Title: Rabgef1 – Rab5 GDP/GTP exchange factor, Mus musculus

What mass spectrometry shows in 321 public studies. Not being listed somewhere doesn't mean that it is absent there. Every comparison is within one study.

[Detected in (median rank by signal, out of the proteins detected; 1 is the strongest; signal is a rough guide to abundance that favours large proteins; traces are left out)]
- primary neurons; #340 of 9200 (1 study)
- Hepa 1-6 cells; #1200 of 7800 (1 study)
- ovary; #1300 of 7900 (1 study)
- cerebrospinal fluid; #910 of 2800 (1 study)
- B cells; #1700 of 6800 (2 studies, 1000 to 2300)
- mini-oocytes; #1600 of 6000 (1 study)
- thalamus; #2300 of 8800 (1 study)
- lung fibroblasts; #2100 of 7100 (1 study)
- midbrain; #1800 of 5100 (1 study)
- podocytes; #2300 of 7400 (1 study)
- B16 cells; #2000 of 5600 (1 study)
- colon epithelial cells; #2300 of 7300 (2 studies, 2300 to 2400)
- Hoxb8-derived macrophages; #2000 of 5100 (2 studies, 1300 to 2700)
- activated CD4+ T cells; #1900 of 4600 (2 studies, 1400 to 2400)
- quadriceps muscle; #1600 of 3100 (1 study)
- MIN6 cells; #2700 of 8300 (1 study)
- frontal cortex; #2200 of 5400 (2 studies, 1700 to 2700)
- peripheral nerve; #1700 of 2900 (1 study)
- cortical neurons (Mus musculus with West Nile virus); #2100 of 4800 (1 study)
- Th17 cells; #2400 of 6000 (1 study)
- mast cells; #2600 of 6600 (1 study)
- preosteoclasts; #2400 of 5600 (1 study)
- glomeruli; #3200 of 9700 (1 study)
- fibroblasts; #2900 of 7900 (1 study)
- cancer-associated fibroblasts; #2400 of 5500 (1 study)
- sciatic nerve; #2700 of 6700 (4 studies, 2300 to 2800)
- dorsal root ganglion; #3000 of 7900 (3 studies, 2200 to 3300)
- MH22a cells; #2700 of 6300 (1 study)
- neural retina; #2700 of 6200 (2 studies, 2300 to 3000)
- γδT17 cells; #2700 of 6100 (1 study)
- NIH-3T3 cells; #2700 of 6200 (2 studies, 1900 to 3500)
- bone marrow-derived macrophages; #2700 of 6200 (8 studies, middle half 2500 to 3100)
- ML-1 cells; #2900 of 7000 (1 study)
- prefrontal cortex; #2600 of 5600 (4 studies, 1300 to 3400)
- brain; #2700 of 6000 (29 studies, middle half 2400 to 3200)
- cerebral cortex; #2800 of 6600 (9 studies, middle half 2400 to 3300)
- paw skin; #2900 of 6900 (2 studies)
- striatum; #2700 of 6100 (6 studies, 1800 to 3600)
- brown adipose tissue; #2700 of 6000 (5 studies, 1500 to 4600)
- activated B cells; #3100 of 7800 (2 studies, 2900 to 3300)
- liver sinusoidal endothelial cells; #2800 of 6500 (1 study)
- retina; #2400 of 4800 (7 studies, 2200 to 3400)
- naive CD4+ T cells; #2400 of 4500 (1 study)
- nucleus accumbens; #2600 of 5400 (1 study)
- cortical neurons; #2700 of 5800 (6 studies, 1700 to 3100)
- macrophages; #2700 of 5500 (2 studies, 2600 to 2800)
- hippocampus; #2600 of 5100 (24 studies, middle half 2100 to 3100)
- corpus callosum; #2700 of 5100 (2 studies, 2500 to 2800)
- pericytes; #2600 of 5000 (1 study)
- cultured microglia; #3100 of 7000 (1 study)
- CGR8 cells; #2900 of 6000 (1 study)
- 3T3-L1 adipocytes; #2000 of 3000 (1 study)
- testis; #3300 of 7800 (4 studies, 3000 to 4500)
- spinal cord macrophages; #3500 of 8400 (1 study)
- spleen B cells; #2900 of 5900 (2 studies, 2600 to 3200)
- intestine; #3400 of 7800 (2 studies, 2300 to 4400)
- B16-F10 cells; #3300 of 7400 (1 study)
- colon epithelium (Mus musculus with Citrobacter rodentium); #3000 of 6300 (1 study)
- full-grown oocytes; #2500 of 4200 (1 study)
- heart left ventricle; #2700 of 5100 (2 studies, 2300 to 3200)
- immortalized bone marrow-derived macrophages; #2900 of 5700 (2 studies)
- tenocytes; #3100 of 6200 (1 study)
- skin fibroblasts; #2900 of 5400 (1 study)
- blood progenitor cells; #3600 of 8300 (1 study)
- lymph node T cells; #3300 of 7000 (1 study)
- morula; #2300 of 3300 (1 study)
- hippocampal neurons; #3400 of 7300 (2 studies)
- cortex; #3300 of 6700 (1 study)
- hypothalamus; #3200 of 6300 (5 studies, 1700 to 3800)
- cerebellum; #3200 of 6300 (6 studies, 1900 to 4400)
- activated splenocytes; #2900 of 5000 (1 study)
- spermatogonia; #3200 of 5900 (2 studies, 2600 to 3700)
- Th2 cells; #3500 of 7200 (2 studies, 3200 to 3700)
- embryonic fibroblasts; #3300 of 6600 (16 studies, middle half 2500 to 3700)
- pancreatic islets; #3500 of 7200 (4 studies, 3100 to 3800)
- Ba/F3 cells; #2900 of 4900 (1 study)
- astrocytes; #3400 of 6800 (2 studies, 3300 to 3500)
- cultured hippocampal neurons; #2800 of 4400 (1 study)
- LLC cells; #3100 of 5500 (1 study)
- lung; #3500 of 7000 (9 studies, middle half 2900 to 4000)
- brain endothelial cells; #3600 of 7200 (1 study)
- N9 microglia; #3400 of 6300 (1 study)
- embryo head; #3600 of 7400 (1 study)
- epididymal white adipose tissue; #3200 of 5500 (4 studies, 2900 to 4100)
- peritoneal mast cells; #2900 of 4700 (1 study)
- BV-2 cells; #3900 of 8100 (1 study)
- glomerulus; #3700 of 7400 (2 studies, 3300 to 4100)
- E0771 cells; #3400 of 6000 (1 study)
- pancreatic cancer cells; #3700 of 7100 (1 study)
- Neuro-2a cells; #3700 of 7200 (2 studies, 2800 to 4600)
- neocortex; #3100 of 5100 (1 study)
- muscle stem cells; #3700 of 6900 (1 study)
- MutuDC cells; #3600 of 6400 (1 study)
- calvarial osteoblasts; #3100 of 4800 (1 study)
- colon; #4200 of 8800 (3 studies, 4200 to 5300)
- primary myoblasts; #3500 of 6000 (1 study)
- RAW264.7 cells; #3100 of 4900 (3 studies, 480 to 3500)
- aorta; #3100 of 4600 (2 studies)
- peritoneal macrophages; #3700 of 6800 (1 study)
- diaphragm; #3600 of 6100 (1 study)
- naive CD8+ T cells; #3000 of 4300 (1 study)
- hepatoma cells; #4200 of 8600 (1 study)
- BMA3.1A7 cells; #3400 of 5500 (1 study)
- pluripotent stem cells; #3800 of 7000 (1 study)
- C2C12 cells; #3600 of 6100 (2 studies, 3300 to 3800)
- kidney; #3900 of 7100 (6 studies, 2400 to 5200)
- round spermatids; #3600 of 6100 (2 studies, 3300 to 4000)
- peritoneal exudate cells; #3200 of 4700 (1 study)
- microglia; #3900 of 6800 (4 studies, 2800 to 4800)
- subcutaneous adipose tissue; #4400 of 8700 (1 study)
- gonadal white adipocytes; #4100 of 7600 (1 study)
- dentate gyrus; #3200 of 4700 (1 study)
- heart; #3700 of 6200 (4 studies, 2600 to 4400)
- spinal cord stem cell cultures; #4100 of 7700 (1 study)
- forebrain; #4100 of 7600 (1 study)
- visceral adipose tissue; #4400 of 8700 (1 study)
- liver; #3800 of 6400 (31 studies, middle half 3200 to 4200)
- CD4+ T cells; #4100 of 7200 (4 studies, 2800 to 4800)
- spermatocytes; #4000 of 7000 (1 study)
- hepatocytes; #4000 of 7100 (2 studies, 3500 to 4600)
- embryonic stem cells; #3900 of 6400 (8 studies, middle half 3300 to 4000)
- stomach; #4200 of 7700 (3 studies, 3800 to 4800)
- CD8+ T cells; #4000 of 6900 (8 studies, middle half 3700 to 4200)
- cortical astrocytes; #3900 of 6500 (1 study)
- thoracic aorta; #4300 of 7900 (1 study)
- forearm bone; #3900 of 6400 (1 study)
- subcutaneous white adipose tissue; #4100 of 7100 (2 studies, 4000 to 4200)
- iKras PDAC cells; #3500 of 5100 (1 study)
- skeletal muscle; #4000 of 6500 (3 studies, 2600 to 4300)
- small intestine; #4100 of 6900 (1 study)
- spleen; #4400 of 7800 (8 studies, middle half 3400 to 4500)
- neural progenitor cells; #3900 of 6300 (1 study)
- femur; #4000 of 6200 (1 study)
- IMG microglial cells; #4400 of 7700 (2 studies, 4200 to 4700)
- T cells; #4400 of 7400 (1 study)
- splenic red pulp macrophages; #4100 of 6400 (1 study)
- small cell lung cancer cells; #3900 of 5700 (1 study)
- posterior presomitic mesoderm; #4500 of 7400 (1 study)
- J774A.1 cells; #4100 of 5900 (1 study)
- cytotoxic T cells; #4300 of 6600 (3 studies, 3400 to 4300)
- pancreas; #4600 of 7400 (2 studies, 4500 to 4700)
- large intestine; #4600 of 7300 (1 study)
- somites; #4700 of 7500 (1 study)
- pelvis; #4300 of 6100 (1 study)
- NSC-34 cells; #4300 of 6300 (1 study)
- thymus; #5000 of 7900 (2 studies, 4600 to 5300)
- anterior presomitic mesoderm; #4900 of 7500 (1 study)
- intestinal epithelial cells; #5100 of 7300 (1 study)
- kidney glomerulus; #5600 of 8800 (1 study)

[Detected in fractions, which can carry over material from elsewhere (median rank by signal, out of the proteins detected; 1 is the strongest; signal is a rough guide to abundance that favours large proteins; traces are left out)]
- B16-F10 cells, protein aggregates; #360 of 1400 (1 study)
- small intestinal epithelial cells, membranes; #1700 of 6400 (1 study)
- brain microvessels, microvascular fragments; #2100 of 9100 (1 study)
- cerebral cortex, cytosol; #2400 of 8200 (1 study)

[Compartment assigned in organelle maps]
- cytoplasm; liver

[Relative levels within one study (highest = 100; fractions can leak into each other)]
- brain 100, kidney 38, liver 36
- cultured microglia 100, BV-2 cells 68, microglia 20
- brain 100, small intestine 66, lung 60, stomach 59, down to heart 35
- dorsal root ganglion 100, sciatic nerve 70, paw skin 61, dorsal spinal cord 42
- fractions of neural stem cells: cytosol 100, whole 73, nucleus 29

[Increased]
- mouse E14Tg2a embryonic stem cells; epiblast-like stem cells (72 h) vs 2iL ground state: quantified only in EpiLSC (n=3)
- mouse E14Tg2a embryonic stem cells; 2iL to serum/LIF for 1 day vs 2iL: quantified only in SL day 1 (n=3)
- mouse E14Tg2a embryonic stem cells; 2iL to serum/LIF for 3 days vs 2iL: quantified only in SL day 3 (n=3)
- neutrophils differentiated from mouse Hoxb8 cells for 4 days vs mouse Hoxb8 cell-derived progenitors, before differentiation; day 4 neutrophils vs day 0 progenitors, control cells: 1.8-fold (n=3)
- kidney of 21-month-old male C57BL/6J mice; young plasma sEV injection vs PBS injection: 1.4-fold (n=4)
- oocyte-like cells (mini-oocytes) induced in culture from mouse embryonic stem cells vs fully grown oocytes collected from ovaries of mice; 4F mini-oocytes (day 21) vs in vivo fully grown oocytes: 3.2-fold (n=3)
- oocyte-like cells (mini-oocytes) induced in culture from mouse embryonic stem cells vs fully grown oocytes collected from ovaries of mice; 8F mini-oocytes (day 21) vs in vivo fully grown oocytes: 2.4-fold (n=3)
- MutuDC dendritic cell line from mouse; CpG vs mock: 1.6-fold (n=3)
- neocortex lysate of CD-1 mice; E15.5 vs E14: 1.6-fold (n=3)
- mouse RAW264.7 macrophage cell line; IFN-γ and LPS (24 h) vs untreated: 2-fold (n=3, technical repeats)

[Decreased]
- splenic CD23+ B cells from mice, purified and stimulated in vitro; TLR9 ligand added vs none, in wild-type B cells stimulated with anti-IgM and anti-CD40: 1.7-fold (n=4)
- splenic CD23+ B cells from mice, purified and stimulated in vitro; TLR9 ligand added vs none, in Rock1 knockout B cells stimulated with anti-IgM and anti-CD40: 1.6-fold (n=4)
- B cells purified from lymph nodes of adult C57BL/6 mice; anti-CD40 + IL-4 (40 h) vs naive: 1.8-fold (n=3)
- B cells purified from lymph nodes of adult C57BL/6 mice; anti-IgM + anti-CD40 (40 h) vs naive: 1.5-fold (n=3)
- B cells purified from lymph nodes of adult C57BL/6 mice; anti-IgM + IL-4 (40 h) vs naive: 1.5-fold (n=3)
- sorted CD45-intermediate B220-intermediate IgM-negative pro- and pre-B cell precursors from bone marrow of mice; leukemia with heterozygous mutant IL7R vs control pro/pre-B cells: 1.6-fold (n=3)
- EpCAM+ colonic epithelial cells sorted from distal colon of C57BL/6 mice; wild-type C. rodentium-attached cells (6 dpi) vs uninfected: 1.3-fold (n=3)
- EpCAM+ colonic epithelial cells sorted from distal colon of C57BL/6 mice; CRM12 C. rodentium-attached cells (6 dpi) vs uninfected: 1.3-fold (n=3)
- heart tissue of mice; heterozygous Chchd10 mutant knock-in vs wild type: 1.4-fold (n=4)
- oocytes isolated from mouse ovaries; postnatal day 15 vs day 10: 2.7-fold (n=6)

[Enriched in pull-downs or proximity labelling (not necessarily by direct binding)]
- anti-GR ChIP pull-downs from mouse embryonic fibroblasts; anti-GR pull-down vs IgG pull-down, in wild-type cells: quantified only in wild-type GR (n=3)
- streptavidin pull-downs of APEX2-biotinylated proteins from the striatum of adult mice with Anxa1-Cre-targeted dopamine axons; Anxa1-Cre APEX2 pull-down vs Cre-negative control, Lrrk2 G2019S vehicle: quantified only in G2019S vehicle (n=3)

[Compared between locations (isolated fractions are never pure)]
- Mus musculus; dorsal spinal cord vs dorsal root ganglia: 2.3-fold lower (n=6)
- Mus musculus; kidney vs brain: 2.7-fold lower (n=2)
- Mus musculus; kidney vs brain: 1.3-fold lower (n=2)
- Mus musculus; liver vs brain: 2.8-fold lower (n=2)
- Mus musculus; liver vs brain: 1.7-fold lower (n=2)
- mouse neural stem cells; nucleus vs whole cell input: 2.4-fold lower (n=4)
- mouse neural stem cells; nucleus vs cytosol: 3.5-fold lower (n=4)
- Mus musculus; pDC vs cDC1: 2.1-fold higher (n=4)
- Mus musculus; pDC vs cDC2: 1.5-fold lower (n=4)

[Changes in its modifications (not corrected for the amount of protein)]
- S124 phosphorylation (Q9JM13): 3T3-L1 adipocytes differentiated in culture from fibroblasts; BCNU and auranofin (2 h) vs untreated, both without insulin: 2.6-fold lower (n=4)
- S124 phosphorylation (Q9JM13): 3T3-L1 adipocytes differentiated in culture from fibroblasts; BCNU and auranofin (2 h) vs untreated, both stimulated with insulin: 2.3-fold lower (n=4)
- S124 phosphorylation (Q9JM13): mouse 3T3-L1 adipocytes differentiated in culture; insulin (100 nM, 10 min) vs no insulin, in control cells: 1.8-fold lower (n=6)
- S124 phosphorylation (Q9JM13): mouse 3T3-L1 adipocytes differentiated in culture; insulin (100 nM, 10 min) vs no insulin, in TNF-treated cells: 1.7-fold lower (n=4)
- S124 phosphorylation (Q9JM13): mouse 3T3-L1 adipocytes differentiated in culture; insulin (100 nM, 10 min) vs no insulin, in MPQ-treated cells: 1.5-fold lower (n=4)
- S124 phosphorylation (Q9JM13): mouse 3T3-L1 adipocytes differentiated in culture; chronic insulin vs untreated, both insulin-stimulated: 3.1-fold higher (n=4)
- S124 phosphorylation (Q9JM13): mouse 3T3-L1 adipocytes differentiated in culture; dexamethasone vs untreated, both unstimulated: 1.6-fold lower (n=4)
- S124 phosphorylation (Q9JM13): mouse Ba/F3 pro-B cells expressing JAK2; ruxolitinib and EPO vs EPO alone, wild-type JAK2: 3.2-fold higher (n=4)
- S124 phosphorylation (Q9JM13): mouse Ba/F3 pro-B cells expressing JAK2 V617F; Ybx1 shRNA knockdown vs non-targeting shRNA: 1.8-fold higher (n=4)
- S124 phosphorylation (Q9JM13): mouse Ba/F3 cells expressing FLT3-ITD with the insertion in the juxtamembrane domain; quizartinib (24 h) vs untreated: 1.9-fold higher (n=4)
- S124 phosphorylation (Q9JM13): mouse embryonic stem cells (E14TG2a) differentiated towards epiblast-like cells; 72 h of epiblast-like cell induction vs untreated: 2.8-fold lower (n=4)
- S124 phosphorylation (Q9JM13): cultured hippocampal neurons from mouse embryos (DIV21); high KCl (56 mM, 5 min) vs low KCl (5.6 mM, 5 min): 2.7-fold lower (n=4)